Title: Metabolites identified in Lu'an basket dark tea leaves (Camellia sinensis)

Lu'an basket tea is a dark tea from Anhui that is packed in bamboo baskets and aged. Like other dark teas, it goes through microbial fermentation. Compounds were identified by LC-MS/MS spectral library matching in leaves stored for three years.

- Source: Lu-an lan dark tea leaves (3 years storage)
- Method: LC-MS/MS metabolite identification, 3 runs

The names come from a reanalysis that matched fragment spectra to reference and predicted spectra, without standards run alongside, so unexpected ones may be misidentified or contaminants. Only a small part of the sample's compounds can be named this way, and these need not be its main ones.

{"Molecule": "Gallic acid", "Runs found in": "3/3"}
{"Molecule": "Glycerophosphocholine", "Runs found in": "3/3"}
{"Molecule": "Guanine", "Runs found in": "3/3"}
{"Molecule": "Quinic acid", "Runs found in": "3/3"}
{"Molecule": "Thymine", "Runs found in": "3/3"}
{"Molecule": "Dihydroactinidiolide", "Runs found in": "2/3"}

The matched compounds include gallic and quinic acids, the nucleobases guanine and thymine, and the aroma-related lactone dihydroactinidiolide.